== PC P-38:0 ==

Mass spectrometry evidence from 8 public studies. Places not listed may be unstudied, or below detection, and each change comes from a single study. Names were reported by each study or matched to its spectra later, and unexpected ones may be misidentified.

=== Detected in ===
- blood serum (Homo sapiens) [3 studies]
- MDA-MB-468 cells (Homo sapiens) [1 study]
- blood plasma (Homo sapiens) [1 study]
- blood serum (Mus musculus) [1 study]
- ear skin (Mus musculus) [1 study]
- cerebral cortex (Mus musculus) [1 study]

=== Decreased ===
- serum of adult male C57BL/6 mice | high-fat diet vs chow diet, both with plain water | 2.6-fold (n=11)
- ear skin of mice at 10 weeks of age | Spade vs wild type at 10 weeks | quantified only in WT 10w (n=3)